PFN1 Profilin, Macaca mulatta

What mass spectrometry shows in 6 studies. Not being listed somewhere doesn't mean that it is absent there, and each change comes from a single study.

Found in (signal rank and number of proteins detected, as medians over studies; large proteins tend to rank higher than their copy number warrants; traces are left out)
- thymus  no. 12 of 6800 (1 study)
- spleen  no. 17 of 6400 (1 study)
- duodenum  no. 20 of 5900 (1 study)
- cecum  no. 28 of 6500 (1 study)
- uterus  no. 31 of 4800 (1 study)
- ileocecum  no. 33 of 5300 (1 study)
- stomach  no. 39 of 6600 (1 study)
- aortic arch  no. 36 of 4800 (1 study)
- carotid artery  no. 38 of 4500 (1 study)
- fallopian tube  no. 47 of 6400 (1 study)
- femoral artery  no. 40 of 3500 (1 study)
- femoral vein  no. 42 of 3300 (1 study)
- skin of back  no. 65 of 5300 (1 study)
- pituitary gland  no. 81 of 7200 (1 study)
- adrenal gland  no. 89 of 7100 (1 study)
- kidney  no. 82 of 5900 (1 study)
- ovary  no. 73 of 4400 (1 study)
- thyroid gland  no. 80 of 5000 (1 study)
- lung  no. 92 of 6200 (1 study)
- hippocampus  no. 130 of 5800 (1 study)
- facial skin  no. 100 of 3400 (1 study)
- pancreas  no. 130 of 5300 (1 study)
- liver  no. 150 of 4900 (1 study)
- hypothalamus  no. 200 of 6100 (1 study)
- supramarginal gyrus  no. 290 of 6200 (1 study)
- frontal pole  no. 300 of 6000 (1 study)
- heart  no. 290 of 3300 (1 study)
- skeletal muscle  no. 270 of 2000 (1 study)
- superior temporal gyrus  no. 470 of 6000 (1 study)
- entorhinal cortex  no. 260 of 1300 (1 study)
- seminal plasma  no. 360 of 1600 (1 study)
- dorsolateral prefrontal cortex  no. 320 of 1100 (1 study)
- primary visual cortex  no. 340 of 1200 (1 study)
- cerebrospinal fluid  no. 310 of 750 (1 study)

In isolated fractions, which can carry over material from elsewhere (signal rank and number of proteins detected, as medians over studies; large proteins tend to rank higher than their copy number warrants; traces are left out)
- amniotic fluid, depleted of abundant proteins  no. 150 of 1300 (1 study)
- prefrontal cortex, heat-stable fraction  no. 160 of 1200 (1 study)